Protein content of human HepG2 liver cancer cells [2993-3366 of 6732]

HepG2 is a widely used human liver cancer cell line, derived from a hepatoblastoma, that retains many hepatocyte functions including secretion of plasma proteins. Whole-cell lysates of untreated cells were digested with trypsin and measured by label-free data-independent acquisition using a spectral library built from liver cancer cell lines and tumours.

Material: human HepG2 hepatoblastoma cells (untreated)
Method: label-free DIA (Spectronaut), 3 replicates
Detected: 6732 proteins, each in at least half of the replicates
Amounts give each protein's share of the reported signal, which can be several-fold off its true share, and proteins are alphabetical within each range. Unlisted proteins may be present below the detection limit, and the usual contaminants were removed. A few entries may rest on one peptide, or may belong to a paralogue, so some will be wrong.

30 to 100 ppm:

AAR2
ABCB10
ABCB8
ABHD14B
ACO1
ADH6
AGO2
AGO3
AHCTF1
AKAP8
ALDH16A1
ALG3
ALG8
ALG9
AMPD2
ANKRD17
ANO6
ANXA2
AP1S2
AP3D1
APIP
APOO
ARF1
ARFGAP2
ARFGEF2
ARHGEF10L
ARL3
ARL6IP4
ARLN
ARPC5
ARSA
ARSL
ATP2C1
ATP5PF
ATP6V1E1
ATP6V1H
AURKA
BACC1
BAK1
BDH1
BHMT
BPHL
BUD13
BZW1
C1GALT1C1
C2
C2orf49
C6orf120
CAMSAP3
CAPNS1
CBFB
CBX1
CD63
CD99
CD99L2
CDC16
CDIPT
CDR2
CFAP20
CHID1
CLDN1
CLPTM1
CMSS1
CNIH1
CNN2
CNNM2
CNNM3
CNTNAP1
COA1
COG1
COG2
COMMD1
COPS2
COPS7B
COQ5
CORO2A
COX15
CPLX2
CPSF2
CREB1
CTDNEP1
CTDP1
CTDSP1
CWC22
CWC27
CYP2W1
DCAF13
DCTN3
DCTN6
DDX3Y
DDX56
DFFA
DGUOK
DHODH
DHX38
DHX40
DIDO1
DPH1
DRAP1
DUSP3
DYNC1I2
ECD
EHD4
EHMT2
EIF4G3
EIPR1
ELAC2
ENPP3
ENSA
ENY2
EPHB4
EPS8L3
ERCC2
FAM210B
FAM241A
FASTKD5
FBP1
FBXO7
FDX1
FKBP1A
GABPA
GATAD2A
GATAD2B
GATD1
GATD3
GCA
GHDC
GIPC1
GLE1
GLT8D1
GNAZ
GNE
GOLM2
GPALPP1
GPAT3
GPX3
GRB2
GSN
GSTT1
GSTZ1
GTF2E1
GTF2F2
HACL1
HEBP1
HGS
HNF1A
HNRNPA1L3
HS1BP3
HSD17B8
HSPA12A
HSPB1
IFITM3
INF2
INTS13
ISY1
ITCH
ITGB5
JAG1
KEAP1
KIAA0930
KIF22
KIFC1
KIN
LARP4
LDHD
LIN28B
LIN7C
LMF2
LNPK
LPCAT2
LRCH4
LUC7L
LYPLAL1
MAD1L1
MAPRE2
METTL14
MFN2
MOB1A
MPZL2
MRM1
MRPL28
MRPL43
MRPS24
MRS2
MT-ND4
MT-ND6
MTCH1
MVP
MYCBP
MYH11
NAA25
NAA50
NCAPD2
NCKAP1
NDC1
NDE1
NDUFA6
NFIL3
NIPSNAP2
NLE1
NLRX1
NME6
NSA2
NT5E
NTM
NUCB2
NUDCD2
NUDT4
NUFIP2
NUMB
NUP58
ODR4
OFD1
OPA3
ORC2
OXA1L
PALM2AKAP2
PCBP4
PCID2
PCM1
PCNP
PDCD5
PELO
PEX11B
PEX14
PFDN4
PFDN5
PGC
PHF3
PI4K2A
PIAS2
PIN4
PIP4K2A
PIP4K2C
PKN2
PLCD1
PLD1
PLGRKT
PLK1
PNKD
POLG
POLR2C
POLR2H
POLR3B
POLR3H
PPFIBP2
PPIP5K1
PPOX
PPP4R2
PPT1
PPWD1
PRKACG
PRKAG1
PRODH2
PRXL2C
PSEN1
PSME4
PTDSS1
PTDSS2
PTPMT1
PWP1
QTRT2
RAB19
RAB20
RAB22A
RAB3A
RAB42
RAB8A
RAB8B
RABL3
RAD18
RAP2C
RBFOX2
RBM3
RBP1
RBPMS
RCE1
REXO4
RHEB
RIF1
RNASEH1
RNF2
RNF213
RPAP3
RPS19BP1
RPS21
RPUSD3
RRAS2
RRP7A
RUFY1
SBNO1
SCAMP3
SDR39U1
SENP3
SERPINA11
SERPINF1
SFT2D1
SFXN2
SKIC2
SLC25A22
SLC35A3
SLX9
SMAP1
SMARCC2
SMARCD1
SORBS1
SOWAHC
SOX13
SPRYD7
SPTLC2
SQLE
SRC
SREK1
STK39
STRN3
STUB1
STX18
STX6
SUPT6H
TAGLN2
TARS1
TBCA
TBCD
TDRD7
TERF2IP
TGFBR2
TGOLN2
THOC7
TIA1
TIMP3
TK1
TMA16
TMED3
TMEM160
TMEM209
TMEM230
TMEM30A
TMEM65
TNPO3
TRAPPC4
TRIM33
TRMT112
TSG101
TSPAN4
TXLNA
TXN2
TXNDC17
TXNL4A
TXNRD1
UBAP2L
UBR1
UBXN1
UFD1
UGT2A2
URB1
URB2
UROD
USP24
VASP
VAT1L
VMP1
VPS28
WASHC3
WDR11
WDR4
WDR70
WDR82
XPNPEP1
XYLB
YY1
ZCCHC8
ZMYM3
ZNF346
ZNFX1